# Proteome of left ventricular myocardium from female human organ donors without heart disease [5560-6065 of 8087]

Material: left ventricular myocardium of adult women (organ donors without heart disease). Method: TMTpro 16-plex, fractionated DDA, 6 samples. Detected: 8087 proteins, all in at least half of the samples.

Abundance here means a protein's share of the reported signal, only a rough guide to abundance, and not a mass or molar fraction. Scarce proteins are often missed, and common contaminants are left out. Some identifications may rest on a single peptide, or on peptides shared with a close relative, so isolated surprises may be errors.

Rank	Gene name	Name	Abundance (ppm)
5560	MAPK8	Mitogen-activated protein kinase 8	5
5561	UBA52	Ubiquitin-ribosomal protein eL40 fusion protein	5
5562	CAMSAP2	Calmodulin-regulated spectrin-associated protein 2	5
5563	SAMD9	Sterile alpha motif domain-containing protein 9	5
5564	POTEF	POTE ankyrin domain family member F	5
5565	STRIP1	Striatin-interacting protein 1	5
5566	ZC3HAV1L	Zinc finger CCCH-type antiviral protein 1-like	5
5567	PAXBP1	PAX3- and PAX7-binding protein 1	5
5568	IGHV3-72	Immunoglobulin heavy variable 3-72	4.9
5569	KHDRBS3	KH domain-containing, RNA-binding, signal transduction-associated protein 3	4.9
5570	SH2D3C	SH2 domain-containing protein 3C	4.9
5571	CFAP36	Cilia- and flagella-associated protein 36	4.9
5572	C1orf122	Uncharacterized protein C1orf122	4.9
5573	DENND5B	DENN domain-containing protein 5B	4.9
5574	TNIP1	TNFAIP3-interacting protein 1	4.9
5575	MYBPC1	Myosin-binding protein C, slow-type	4.9
5576	IL33	Interleukin-33	4.9
5577	SLC25A35	Solute carrier family 25 member 35	4.9
5578	DLG4	Disks large homolog 4	4.9
5579	PLSCR1	Phospholipid scramblase 1	4.9
5580	BET1	BET1 homolog	4.9
5581	HK3	Hexokinase-3	4.9
5582	BMPR2	Bone morphogenetic protein receptor type-2	4.9
5583	SCN4B	Sodium channel regulatory subunit beta-4	4.9
5584	SAMD4B	Protein Smaug homolog 2	4.9
5585	CHCHD5	Coiled-coil-helix-coiled-coil-helix domain-containing protein 5	4.9
5586	PCP2	Purkinje cell protein 2 homolog	4.9
5587	FNDC3A	Fibronectin type-III domain-containing protein 3A	4.9
5588	IGKJ1	Immunoglobulin kappa joining 1	4.9
5589	VEZT	Vezatin	4.9
5590	NGRN	Neugrin	4.9
5591	GATA4	Transcription factor GATA-4	4.9
5592	HDAC4	Histone deacetylase 4	4.9
5593	HOGA1	4-hydroxy-2-oxoglutarate aldolase, mitochondrial	4.9
5594	EMB	Embigin	4.9
5595	SP1	Transcription factor Sp1	4.9
5596	RTKN	Rhotekin	4.8
5597	IGLV2-14	Immunoglobulin lambda variable 2-14	4.8
5598	SELENOI	Ethanolaminephosphotransferase 1	4.8
5599	CYBC1	Cytochrome b-245 chaperone 1	4.8
5600	VMA21	Vacuolar ATPase assembly integral membrane protein VMA21	4.8
5601	PES1	Pescadillo homolog	4.8
5602	DOCK11	Dedicator of cytokinesis protein 11	4.8
5603	MTO1	5-taurinomethyluridine-[tRNA] synthase subunit MTO1, mitochondrial	4.8
5604	SCAF1	Splicing factor, arginine/serine-rich 19	4.8
5605	MITF	Microphthalmia-associated transcription factor	4.8
5606	STX2	Syntaxin-2	4.8
5607	SLC25A44	Solute carrier family 25 member 44	4.8
5608	NEFL	Neurofilament light polypeptide	4.8
5609	DHRS3	Short-chain dehydrogenase/reductase 3	4.8
5610	SMG9	Nonsense-mediated mRNA decay factor SMG9	4.8
5611	ASF1A	Histone chaperone ASF1A	4.8
5612	RPS6KB1	Ribosomal protein S6 kinase beta-1	4.8
5613	DYNLT3	Dynein light chain Tctex-type 3	4.8
5614	H2AX	Histone H2AX	4.8
5615	NR2F6	Nuclear receptor subfamily 2 group F member 6	4.8
5616	CHAC2	Glutathione-specific gamma-glutamylcyclotransferase 2	4.8
5617	PPP1R9B	Neurabin-2	4.8
5618	CALB2	Calretinin	4.8
5619	CHPF	Chondroitin sulfate synthase 2	4.8
5620	OSBPL2	Oxysterol-binding protein-related protein 2	4.7
5621	POGZ	Pogo transposable element with ZNF domain	4.7
5622	PDE6D	Retinal rod rhodopsin-sensitive cGMP 3',5'-cyclic phosphodiesterase subunit delta	4.7
5623	TTC5	Tetratricopeptide repeat protein 5	4.7
5624	CCDC107	Coiled-coil domain-containing protein 107	4.7
5625	TMEM127	Transmembrane protein 127	4.7
5626	PIH1D1	PIH1 domain-containing protein 1	4.7
5627	NCBP2AS2	Protein NCBP2AS2	4.7
5628	IGHV3-38	Probable non-functional immunoglobulin heavy variable 3-38	4.7
5629	DGAT1	Diacylglycerol O-acyltransferase 1	4.7
5630	APBB2	Amyloid beta precursor protein binding family B member 2	4.7
5631	ORC3	Origin recognition complex subunit 3	4.7
5632	STK11	Serine/threonine-protein kinase STK11	4.7
5633	C2CD2L	Phospholipid transfer protein C2CD2L	4.7
5634	NANP	N-acylneuraminate-9-phosphatase	4.7
5635	CRIM1	Cysteine-rich motor neuron 1 protein	4.7
5636	GRWD1	Glutamate-rich WD repeat-containing protein 1	4.7
5637	GOLM2	Protein GOLM2	4.7
5638	PAPOLA	Poly(A) polymerase alpha	4.7
5639	ARFGAP1	ADP-ribosylation factor GTPase-activating protein 1	4.7
5640	MEF2C	Myocyte-specific enhancer factor 2C	4.7
5641	TFB1M	Dimethyladenosine transferase 1, mitochondrial	4.7
5642	MAPK10	Mitogen-activated protein kinase 10	4.7
5643	CDIP1	Cell death-inducing p53-target protein 1	4.7
5644	INTS14	Integrator complex subunit 14	4.7
5645	RPP30	Ribonuclease P protein subunit p30	4.7
5646	GIPC3	PDZ domain-containing protein GIPC3	4.7
5647	POLR1D		4.7
5648	MGRN1	E3 ubiquitin-protein ligase MGRN1	4.7
5649	TUT7	Terminal uridylyltransferase 7	4.7
5650	CTBS	Di-N-acetylchitobiase	4.6
5651	RIPK1	Receptor-interacting serine/threonine-protein kinase 1	4.6
5652	ANKRD44	Serine/threonine-protein phosphatase 6 regulatory ankyrin repeat subunit B	4.6
5653	DCUN1D2	DCN1-like protein 2	4.6
5654	NCOA2	Nuclear receptor coactivator 2	4.6
5655	STX16	Syntaxin-16	4.6
5656	SMARCC1	SWI/SNF complex subunit SMARCC1	4.6
5657	SLC41A3	Solute carrier family 41 member 3	4.6
5658	NAP1L5	Nucleosome assembly protein 1-like 5	4.6
5659	DLG2	Disks large homolog 2	4.6
5660	SGPL1	Sphingosine-1-phosphate lyase 1	4.6
5661	GPR107	Protein GPR107	4.6
5662	USP40	Ubiquitin carboxyl-terminal hydrolase 40	4.6
5663	HPF1	Histone PARylation factor 1	4.6
5664	TNFAIP1	BTB/POZ domain-containing adapter for CUL3-mediated RhoA degradation protein 2	4.6
5665	POLD1	DNA polymerase delta catalytic subunit	4.6
5666	ATP13A3	Polyamine-transporting ATPase 13A3	4.6
5667	MPC1	Mitochondrial pyruvate carrier 1	4.6
5668	SLC25A51	Mitochondrial nicotinamide adenine dinucleotide transporter SLC25A51	4.6
5669	SEC23B	Protein transport protein Sec23B	4.6
5670	UBR5	E3 ubiquitin-protein ligase UBR5	4.6
5671	URM1	Ubiquitin-related modifier 1	4.6
5672	MAN2B2	Epididymis-specific alpha-mannosidase	4.6
5673	KLHL36	Kelch-like protein 36	4.6
5674	CAPRIN2	Caprin-2	4.5
5675	YJU2	Splicing factor YJU2	4.5
5676	SLC27A3	Long-chain fatty acid transport protein 3	4.5
5677	ABCC10	ATP-binding cassette sub-family C member 10	4.5
5678	EFNA5	Ephrin-A5	4.5
5679	ENTPD6	Ectonucleoside triphosphate diphosphohydrolase 6	4.5
5680	SLCO2A1	Solute carrier organic anion transporter family member 2A1	4.5
5681	CAMKK2	Calcium/calmodulin-dependent protein kinase kinase 2	4.5
5682	CDC42EP2	Cdc42 effector protein 2	4.5
5683	PLD2	Phospholipase D2	4.5
5684	FSTL3	Follistatin-related protein 3	4.5
5685	DNAJC6	Auxilin	4.5
5686	ZBTB16	Zinc finger and BTB domain-containing protein 16	4.5
5687	SLC1A5	Neutral amino acid transporter B(0)	4.5
5688	CIBAR1	CBY1-interacting BAR domain-containing protein 1	4.5
5689	RAB3IP	Rab-3A-interacting protein	4.5
5690	NR2C2	Nuclear receptor subfamily 2 group C member 2	4.5
5691	SLC25A32	Solute carrier family 25 member 32	4.5
5692	WDR74	WD repeat-containing protein 74	4.5
5693	SUPT16H	FACT complex subunit SPT16	4.5
5694	INPP5K	Inositol polyphosphate 5-phosphatase K	4.5
5695	PIGBOS1	Protein PIGBOS1	4.5
5696	SGSH	N-sulphoglucosamine sulphohydrolase	4.5
5697	B4GALT1	Beta-1,4-galactosyltransferase 1	4.5
5698	SPIRE1	Protein spire homolog 1	4.5
5699	INTS13	Integrator complex subunit 13	4.5
5700	SERGEF	Secretion-regulating guanine nucleotide exchange factor	4.5
5701	ALG13	UDP-N-acetylglucosamine transferase subunit ALG13	4.5
5702	CTF1	Cardiotrophin-1	4.5
5703	CLMN	Calmin	4.5
5704	TTL	Tubulin--tyrosine ligase	4.5
5705	FHIP1B	FHF complex subunit HOOK-interacting protein 1B	4.5
5706	NOTCH2	Neurogenic locus notch homolog protein 2	4.5
5707	POTEJ	POTE ankyrin domain family member J	4.5
5708	CA8	Carbonic anhydrase-related protein	4.4
5709	SYNE3	Nesprin-3	4.4
5710	GSDME	Gasdermin-E	4.4
5711	ZNRF2	E3 ubiquitin-protein ligase ZNRF2	4.4
5712	NOP9	Nucleolar protein 9	4.4
5713	MAP3K6	Mitogen-activated protein kinase kinase kinase 6	4.4
5714	MDC1	Mediator of DNA damage checkpoint protein 1	4.4
5715	MAK16	Protein MAK16 homolog	4.4
5716	KATNB1	Katanin p80 WD40 repeat-containing subunit B1	4.4
5717	CDK9	Cyclin-dependent kinase 9	4.4
5718	RPAP1	RNA polymerase II-associated protein 1	4.4
5719	DMAP1	DNA methyltransferase 1-associated protein 1	4.4
5720	CSNK1E	Casein kinase I isoform epsilon	4.4
5721	DNAJC17	DnaJ homolog subfamily C member 17	4.4
5722	LRRC14	Leucine-rich repeat-containing protein 14	4.4
5723	PPCDC	Phosphopantothenoylcysteine decarboxylase	4.4
5724	TGFBRAP1	Transforming growth factor-beta receptor-associated protein 1	4.4
5725	TAPBPL	Tapasin-related protein	4.4
5726	PNISR	Arginine/serine-rich protein PNISR	4.4
5727	STX11	Syntaxin-11	4.4
5728	BCAT1	Branched-chain-amino-acid aminotransferase, cytosolic	4.4
5729	BIN2	Bridging integrator 2	4.4
5730	PRKCH		4.4
5731	TELO2	Telomere length regulation protein TEL2 homolog	4.4
5732	MTTP	Microsomal triglyceride transfer protein large subunit	4.4
5733	MPV17L2	Mpv17-like protein 2	4.4
5734	TTC17	Tetratricopeptide repeat protein 17	4.4
5735	STRADB	STE20-related kinase adapter protein beta	4.4
5736	HOOK1	Protein Hook homolog 1	4.4
5737	KHNYN	Protein KHNYN	4.4
5738	ZC3H11A	Zinc finger CCCH domain-containing protein 11A	4.4
5739	BMERB1	bMERB domain-containing protein 1	4.4
5740	FPGT	Fucose-1-phosphate guanylyltransferase	4.4
5741	BRAT1	Integrator complex assembly factor BRAT1	4.4
5742	CUL7	Cullin-7	4.3
5743	LIN9	Protein lin-9 homolog	4.3
5744	HEXIM1	Protein HEXIM1	4.3
5745	TRAF2	TNF receptor-associated factor 2	4.3
5746	RPS6KA4	Ribosomal protein S6 kinase alpha-4	4.3
5747	SDAD1	Protein SDA1 homolog	4.3
5748	CROCC2	Ciliary rootlet coiled-coil protein 2	4.3
5749	PPAT	Amidophosphoribosyltransferase	4.3
5750	IGLV6-57	Immunoglobulin lambda variable 6-57	4.3
5751	TMUB1	Transmembrane and ubiquitin-like domain-containing protein 1	4.3
5752	ARHGAP24	Rho GTPase-activating protein 24	4.3
5753	AHCYL2	Adenosylhomocysteinase 3	4.3
5754	FAM241B	Protein FAM241B	4.3
5755	PLCB1	1-phosphatidylinositol 4,5-bisphosphate phosphodiesterase beta-1	4.3
5756	CLCN4	H(+)/Cl(-) exchange transporter 4	4.3
5757	PITPNC1	Cytoplasmic phosphatidylinositol transfer protein 1	4.3
5758	BBLN	Bublin coiled-coil protein	4.3
5759	RERE	Arginine-glutamic acid dipeptide repeats protein	4.3
5760	XPC	DNA repair protein complementing XP-C cells	4.3
5761	ATRAID	All-trans retinoic acid-induced differentiation factor	4.3
5762	PLAT	Tissue-type plasminogen activator	4.3
5763	TSR1	Pre-rRNA-processing protein TSR1 homolog	4.3
5764	EXOSC3	Exosome complex component RRP40	4.3
5765	B4GAT1	Beta-1,4-glucuronyltransferase 1	4.3
5766	TUBGCP4	Gamma-tubulin complex component 4	4.3
5767	MAN2A2	Alpha-mannosidase 2x	4.3
5768	SS18L1	Calcium-responsive transactivator	4.3
5769	TSPAN13	Tetraspanin-13	4.3
5770	IGLV1-40	Immunoglobulin lambda variable 1-40	4.3
5771	CXCL12	Stromal cell-derived factor 1	4.3
5772	AGAP3	Arf-GAP with GTPase, ANK repeat and PH domain-containing protein 3	4.3
5773	FAM20B	Glycosaminoglycan xylosylkinase	4.3
5774	ITPR3	Inositol 1,4,5-trisphosphate-gated calcium channel ITPR3	4.2
5775	ITPR2	Inositol 1,4,5-trisphosphate-gated calcium channel ITPR2	4.2
5776	RNF25	E3 ubiquitin-protein ligase RNF25	4.2
5777	RIN2	Ras and Rab interactor 2	4.2
5778	KIF3B	Kinesin-like protein KIF3B	4.2
5779	SHROOM4	Protein Shroom4	4.2
5780	POLE3	DNA polymerase epsilon subunit 3	4.2
5781	BMP2K	BMP-2-inducible protein kinase	4.2
5782	SIRPA	Tyrosine-protein phosphatase non-receptor type substrate 1	4.2
5783	ELP5	Elongator complex protein 5	4.2
5784	MOB3A	MOB kinase activator 3A	4.2
5785	SH2D4A	SH2 domain-containing protein 4A	4.2
5786	IKBIP	Inhibitor of nuclear factor kappa-B kinase-interacting protein	4.2
5787	SPG11	Spatacsin	4.2
5788	ATP6V0A2	V-type proton ATPase 116 kDa subunit a 2	4.2
5789	PEBP4	Phosphatidylethanolamine-binding protein 4	4.2
5790	HMG20A	High mobility group protein 20A	4.2
5791	DPM1	Dolichol-phosphate mannosyltransferase subunit 1	4.2
5792	UBXN2A	UBX domain-containing protein 2A	4.2
5793	DNMT1	DNA (cytosine-5)-methyltransferase 1	4.2
5794	GAB2	GRB2-associated-binding protein 2	4.2
5795	CNOT9	CCR4-NOT transcription complex subunit 9	4.2
5796	MCRIP2	MAPK regulated corepressor interacting protein 2	4.2
5797	EMC9	ER membrane protein complex subunit 9	4.2
5798	TRMT2B	tRNA (uracil-5-)-methyltransferase homolog B	4.2
5799	MMTAG2	Multiple myeloma tumor-associated protein 2	4.2
5800	ANO1	Anoctamin-1	4.2
5801	POLR2M		4.2
5802	YAF2	YY1-associated factor 2	4.2
5803	SUPT4H1	Transcription elongation factor SPT4	4.2
5804	TMEM242	Transmembrane protein 242	4.2
5805	JAGN1	Protein jagunal homolog 1	4.2
5806	C5orf63	Glutaredoxin-like protein C5orf63	4.2
5807	CRISP3	Cysteine-rich secretory protein 3	4.1
5808	PLAC9	Placenta-specific protein 9	4.1
5809	GFOD1	Glucose-fructose oxidoreductase domain-containing protein 1	4.1
5810	DAD1	Dolichyl-diphosphooligosaccharide--protein glycosyltransferase subunit DAD1	4.1
5811	UHRF1BP1L		4.1
5812	MGST1	Microsomal glutathione S-transferase 1	4.1
5813	GNAI1	Guanine nucleotide-binding protein G(i) subunit alpha-1	4.1
5814	MTERF4	Transcription termination factor 4, mitochondrial	4.1
5815	FBP1	Fructose-1,6-bisphosphatase 1	4.1
5816	CDC123	Translation initiation factor eIF2 assembly protein	4.1
5817	TMA16	Translation machinery-associated protein 16	4.1
5818	CENPV	Centromere protein V	4.1
5819	CD320	CD320 antigen	4.1
5820	IFT22	Intraflagellar transport protein 22 homolog	4.1
5821	LAMB4	Laminin subunit beta-4	4.1
5822	TUB	Tubby protein homolog	4.1
5823	RFC2	Replication factor C subunit 2	4.1
5824	CD209	CD209 antigen	4.1
5825	RIC3	Protein RIC-3	4.1
5826	AP1S2	AP-1 complex subunit sigma-2	4.1
5827	SPAST	Spastin	4.1
5828	GCFC2	Intron Large complex component GCFC2	4.1
5829	APOBR	Apolipoprotein B receptor	4.1
5830	PRKCE	Protein kinase C epsilon type	4.1
5831	C15orf61	Uncharacterized protein C15orf61	4
5832	CYTH3	Cytohesin-3	4
5833	TAF4	Transcription initiation factor TFIID subunit 4	4
5834	GRK5	G protein-coupled receptor kinase 5	4
5835	FETUB	Fetuin-B	4
5836	PTK7	Inactive tyrosine-protein kinase 7	4
5837	DPH3	Diphthamide biosynthesis protein 3	4
5838	AKR1C1	Aldo-keto reductase family 1 member C1	4
5839	DTX3	Probable E3 ubiquitin-protein ligase DTX3	4
5840	ARR3	Arrestin-C	4
5841	CCDC86	Coiled-coil domain-containing protein 86	4
5842	PAIP2	Polyadenylate-binding protein-interacting protein 2	4
5843	CFLAR	CASP8 and FADD-like apoptosis regulator	4
5844	AZU1	Azurocidin	4
5845	PDZD11	PDZ domain-containing protein 11	4
5846	WWP1	NEDD4-like E3 ubiquitin-protein ligase WWP1	4
5847	UMAD1	UBAP1-MVB12-associated (UMA)-domain containing protein 1	4
5848	PRMT7	Protein arginine N-methyltransferase 7	4
5849	TAGLN3	Transgelin-3	4
5850	SCAPER	S phase cyclin A-associated protein in the endoplasmic reticulum	4
5851	GALNT1	Polypeptide N-acetylgalactosaminyltransferase 1	4
5852	FXYD1	Phospholemman	4
5853	CD274	Programmed cell death 1 ligand 1	4
5854	C1orf53	Uncharacterized protein C1orf53	4
5855	TBC1D7	TBC1 domain family member 7	4
5856	KCNJ11	ATP-sensitive inward rectifier potassium channel 11	4
5857	PSMB9	Proteasome subunit beta type-9	4
5858	CYP1B1	Cytochrome P450 1B1	4
5859	MCM6	DNA replication licensing factor MCM6	3.9
5860	RSRC2	Arginine/serine-rich coiled-coil protein 2	3.9
5861	SAYSD1	SAYSvFN domain-containing protein 1	3.9
5862	CLSTN1	Calsyntenin-1	3.9
5863	MTSS1	Protein MTSS 1	3.9
5864	GPR180	Integral membrane protein GPR180	3.9
5865	TNFRSF12A	Tumor necrosis factor receptor superfamily member 12A	3.9
5866	CCDC80	Coiled-coil domain-containing protein 80	3.9
5867	MCL1	Induced myeloid leukemia cell differentiation protein Mcl-1	3.9
5868	UBXN2B	UBX domain-containing protein 2B	3.9
5869	WDR24	GATOR2 complex protein WDR24	3.9
5870	ZMYM2	Zinc finger MYM-type protein 2	3.9
5871	IRF9	Interferon regulatory factor 9	3.9
5872	ATF1	Cyclic AMP-dependent transcription factor ATF-1	3.9
5873	ACVR1	Activin receptor type-1	3.9
5874	METTL16	RNA N(6)-adenosine-methyltransferase METTL16	3.9
5875	PXDC1	PX domain-containing protein 1	3.9
5876	PLCH1	1-phosphatidylinositol 4,5-bisphosphate phosphodiesterase eta-1	3.9
5877	POLR3E	DNA-directed RNA polymerase III subunit RPC5	3.9
5878	CMTM4	CKLF-like MARVEL transmembrane domain-containing protein 4	3.9
5879	TNFAIP8	Tumor necrosis factor alpha-induced protein 8	3.9
5880	MED1	Mediator of RNA polymerase II transcription subunit 1	3.9
5881	RFC4	Replication factor C subunit 4	3.9
5882	ABHD18	Protein ABHD18	3.9
5883	FBXO2	F-box only protein 2	3.9
5884	SNX33	Sorting nexin-33	3.9
5885	RAC2	Ras-related C3 botulinum toxin substrate 2	3.9
5886	DENND3	DENN domain-containing protein 3	3.9
5887	SLC25A16	Solute carrier family 25 member 16	3.9
5888	ERG	Transcriptional regulator ERG	3.9
5889	FCN3	Ficolin-3	3.9
5890	DIXDC1	Dixin	3.9
5891	HBG2	Hemoglobin subunit gamma-2	3.9
5892	TAF6	Transcription initiation factor TFIID subunit 6	3.9
5893	GPX8	Probable glutathione peroxidase 8	3.9
5894	PDSS2	All trans-polyprenyl-diphosphate synthase PDSS2	3.9
5895	CDK2	Cyclin-dependent kinase 2	3.9
5896	C7orf50		3.8
5897	RASA2	Ras GTPase-activating protein 2	3.8
5898	THSD7A	Thrombospondin type-1 domain-containing protein 7A	3.8
5899	NHSL2	NHS-like protein 2	3.8
5900	CCSER2	Serine-rich coiled-coil domain-containing protein 2	3.8
5901	TRIM33	E3 ubiquitin-protein ligase TRIM33	3.8
5902	CWC22	Pre-mRNA-splicing factor CWC22 homolog	3.8
5903	ARFRP1	ADP-ribosylation factor-related protein 1	3.8
5904	LDLRAP1	Low density lipoprotein receptor adapter protein 1	3.8
5905	SERINC3	Serine incorporator 3	3.8
5906	SRPK1	SRSF protein kinase 1	3.8
5907	RWDD4	RWD domain-containing protein 4	3.8
5908	TBC1D10B	TBC1 domain family member 10B	3.8
5909	SCAMP4	Secretory carrier-associated membrane protein 4	3.8
5910	SHFL	Shiftless antiviral inhibitor of ribosomal frameshifting protein	3.8
5911	TYW5	tRNA wybutosine-synthesizing protein 5	3.8
5912	RHOD	Rho-related GTP-binding protein RhoD	3.8
5913	IGHMBP2	DNA-binding protein SMUBP-2	3.8
5914	VRK2	Serine/threonine-protein kinase VRK2	3.8
5915	LRRC17	Leucine-rich repeat-containing protein 17	3.8
5916	R3HDM2	R3H domain-containing protein 2	3.8
5917	SFXN5	Sideroflexin-5	3.8
5918	OPHN1	Oligophrenin-1	3.8
5919	ZFAND6	AN1-type zinc finger protein 6	3.8
5920	TSC22D3	TSC22 domain family protein 3	3.7
5921	BPI	Bactericidal permeability-increasing protein	3.7
5922	TUBB4A	Tubulin beta-4A chain	3.7
5923	RAB29	Ras-related protein Rab-7L1	3.7
5924	DLG3	Disks large homolog 3	3.7
5925	MAP6	Microtubule-associated protein 6	3.7
5926	NAA80	N-alpha-acetyltransferase 80	3.7
5927	ETV6	Transcription factor ETV6	3.7
5928	CIB1	Calcium and integrin-binding protein 1	3.7
5929	DPF2	Zinc finger protein ubi-d4	3.7
5930	SELP	P-selectin	3.7
5931	INTS2	Integrator complex subunit 2	3.7
5932	ZMYND8	MYND-type zinc finger-containing chromatin reader ZMYND8	3.7
5933	TARBP1	tRNA (guanosine(18)-2'-O)-methyltransferase TARBP1	3.7
5934	NOC2L	Nucleolar complex protein 2 homolog	3.7
5935	RSBN1	Lysine-specific demethylase 9	3.7
5936	MBL2	Mannose-binding protein C	3.7
5937	CCDC117	Coiled-coil domain-containing protein 117	3.7
5938	MICU2	Calcium uptake protein 2, mitochondrial	3.7
5939	IGLV3-9	Immunoglobulin lambda variable 3-9	3.7
5940	RNF113A	E3 ubiquitin-protein ligase RNF113A	3.7
5941	GRIP2	Glutamate receptor-interacting protein 2	3.7
5942	TSPYL4	Testis-specific Y-encoded-like protein 4	3.7
5943	KIAA1143	Uncharacterized protein KIAA1143	3.7
5944	EFNB2	Ephrin-B2	3.7
5945	INTS12	Integrator complex subunit 12	3.7
5946	LRRC8A	Volume-regulated anion channel subunit LRRC8A	3.7
5947	WBP4	WW domain-binding protein 4	3.7
5948	WAC	WW domain-containing adapter protein with coiled-coil	3.7
5949	TGFB2	Transforming growth factor beta-2 proprotein	3.7
5950	SLC5A1	Sodium/glucose cotransporter 1	3.6
5951	ROGDI	Protein rogdi homolog	3.6
5952	INTS11	Integrator complex subunit 11	3.6
5953	PITPNM1	Membrane-associated phosphatidylinositol transfer protein 1	3.6
5954	SERINC1	Serine incorporator 1	3.6
5955	DEPDC5	GATOR1 complex protein DEPDC5	3.6
5956	TMEM201	Transmembrane protein 201	3.6
5957	RAB32	Ras-related protein Rab-32	3.6
5958	IFI35	Interferon-induced 35 kDa protein	3.6
5959	CFP	Properdin	3.6
5960	ZMIZ1	Zinc finger MIZ domain-containing protein 1	3.6
5961	RUFY2	RUN and FYVE domain-containing protein 2	3.6
5962	KIAA1671	Uncharacterized protein KIAA1671	3.6
5963	FGL2	Fibroleukin	3.6
5964	SDE2	Splicing regulator SDE2	3.6
5965	SPATA5L1		3.6
5966	NBR1	Next to BRCA1 gene 1 protein	3.6
5967	TMUB2	Transmembrane and ubiquitin-like domain-containing protein 2	3.6
5968	ERCC5	DNA excision repair protein ERCC-5	3.6
5969	PRPF39	Pre-mRNA-processing factor 39	3.6
5970	WWC2	Protein WWC2	3.6
5971	ACSL5	Long-chain-fatty-acid--CoA ligase 5	3.6
5972	EIF1B	Eukaryotic translation initiation factor 1b	3.6
5973	USP34	Ubiquitin carboxyl-terminal hydrolase 34	3.6
5974	TMEM106B	Transmembrane protein 106B	3.6
5975	BOP1	Ribosome biogenesis protein BOP1	3.6
5976	C11orf96	Uncharacterized protein C11orf96	3.6
5977	TMCO3	Transmembrane and coiled-coil domain-containing protein 3	3.6
5978	SIRT1	NAD-dependent protein deacetylase sirtuin-1	3.6
5979	SST	Somatostatin	3.6
5980	BMS1	Ribosome biogenesis protein BMS1 homolog	3.6
5981	PLSCR4	Phospholipid scramblase 4	3.6
5982	MKNK1	MAP kinase-interacting serine/threonine-protein kinase 1	3.5
5983	LRMDA	Leucine-rich melanocyte differentiation-associated protein	3.5
5984	CHUK	Inhibitor of nuclear factor kappa-B kinase subunit alpha	3.5
5985	ZC3H13	Zinc finger CCCH domain-containing protein 13	3.5
5986	MIGA1	Mitoguardin 1	3.5
5987	CBLB	E3 ubiquitin-protein ligase CBL-B	3.5
5988	TLK2	Serine/threonine-protein kinase tousled-like 2	3.5
5989	DNAH2	Dynein axonemal heavy chain 2	3.5
5990	HYAL2	Hyaluronidase-2	3.5
5991	SLC66A2	Solute carrier family 66 member 2	3.5
5992	STS	Steryl-sulfatase	3.5
5993	AXL	Tyrosine-protein kinase receptor UFO	3.5
5994	IDNK	Probable gluconokinase	3.5
5995	PSD3	PH and SEC7 domain-containing protein 3	3.5
5996	OARD1	ADP-ribose glycohydrolase OARD1	3.5
5997	CTU2	Cytoplasmic tRNA 2-thiolation protein 2	3.5
5998	REEP1	Receptor expression-enhancing protein 1	3.5
5999	GPATCH8	G patch domain-containing protein 8	3.5
6000	FGFR1OP2	FGFR1 oncogene partner 2	3.5
6001	ARHGAP29	Rho GTPase-activating protein 29	3.5
6002	SPECC1	Cytospin-B	3.5
6003	RENBP	N-acylglucosamine 2-epimerase	3.5
6004	TRIM24	Transcription intermediary factor 1-alpha	3.5
6005	IGLV2-8	Immunoglobulin lambda variable 2-8	3.5
6006	RBM45	RNA-binding protein 45	3.5
6007	RALGAPA2	Ral GTPase-activating protein subunit alpha-2	3.5
6008	IGF2BP3	Insulin-like growth factor 2 mRNA-binding protein 3	3.5
6009	FCGBP	IgGFc-binding protein	3.5
6010	PYCR3	Pyrroline-5-carboxylate reductase 3	3.5
6011	ISY1	Pre-mRNA-splicing factor ISY1 homolog	3.5
6012	SLC25A26	Mitochondrial S-adenosylmethionine carrier protein	3.5
6013	CASC3	Protein CASC3	3.5
6014	STARD3NL	STARD3 N-terminal-like protein	3.5
6015	DUS2	tRNA-dihydrouridine(20) synthase [NAD(P)+]-like	3.5
6016	MCM2	DNA replication licensing factor MCM2	3.5
6017	SLC22A18		3.5
6018	FUNDC1	FUN14 domain-containing protein 1	3.5
6019	PKLR	Pyruvate kinase PKLR	3.5
6020	DNAJC28	DnaJ homolog subfamily C member 28	3.5
6021	SNUPN	Snurportin-1	3.5
6022	NDEL1	Nuclear distribution protein nudE-like 1	3.5
6023	MBOAT2	Membrane-bound glycerophospholipid O-acyltransferase 2	3.5
6024	G6PC3	Glucose-6-phosphatase 3	3.5
6025	TRPM7	Transient receptor potential cation channel subfamily M member 7	3.5
6026	ITPRIP	Inositol 1,4,5-trisphosphate receptor-interacting protein	3.5
6027	BRPF1	Peregrin	3.5
6028	MED25	Mediator of RNA polymerase II transcription subunit 25	3.5
6029	EIF3C	Eukaryotic translation initiation factor 3 subunit C	3.5
6030	DNAJB14	DnaJ homolog subfamily B member 14	3.4
6031	IGKV1-27	Immunoglobulin kappa variable 1-27	3.4
6032	ARMH3	Armadillo-like helical domain-containing protein 3	3.4
6033	VEGFA	Vascular endothelial growth factor A, long form	3.4
6034	PAK1	Serine/threonine-protein kinase PAK 1	3.4
6035	NAAA	N-acylethanolamine-hydrolyzing acid amidase	3.4
6036	MGST2	Microsomal glutathione S-transferase 2	3.4
6037	ZNHIT2	Zinc finger HIT domain-containing protein 2	3.4
6038	JMJD1C	Probable JmjC domain-containing histone demethylation protein 2C	3.4
6039	PECR	Peroxisomal trans-2-enoyl-CoA reductase	3.4
6040	NFASC	Neurofascin	3.4
6041	CRNKL1	Crooked neck-like protein 1	3.4
6042	KRI1	Protein KRI1 homolog	3.4
6043	NOS1AP	Carboxyl-terminal PDZ ligand of neuronal nitric oxide synthase protein	3.4
6044	LBH	Protein LBH	3.4
6045	RAB34		3.4
6046	RNF170	E3 ubiquitin-protein ligase RNF170	3.4
6047	BPIFB6	BPI fold-containing family B member 6	3.4
6048	MTERF3	Transcription termination factor 3, mitochondrial	3.4
6049	POMT1	Protein O-mannosyl-transferase 1	3.4
6050	RBM15B	Putative RNA-binding protein 15B	3.4
6051	TM2D3	TM2 domain-containing protein 3	3.4
6052	ARSD	Arylsulfatase D	3.4
6053	ABCC5	ATP-binding cassette sub-family C member 5	3.4
6054	WIPF3	WAS/WASL-interacting protein family member 3	3.4
6055	IGLV1-47	Immunoglobulin lambda variable 1-47	3.4
6056	TIMP2	Metalloproteinase inhibitor 2	3.4
6057	BTAF1	TATA-binding protein-associated factor 172	3.4
6058	RBL2	Retinoblastoma-like protein 2	3.4
6059	ARID1B	AT-rich interactive domain-containing protein 1B	3.4
6060	GEMIN6	Gem-associated protein 6	3.3
6061	COA8	Cytochrome c oxidase assembly factor 8	3.3
6062	UBE2J2	Ubiquitin-conjugating enzyme E2 J2	3.3
6063	ZEB1	Zinc finger E-box-binding homeobox 1	3.3
6064	C15orf40	UPF0235 protein C15orf40	3.3
6065	RAB28	Ras-related protein Rab-28	3.3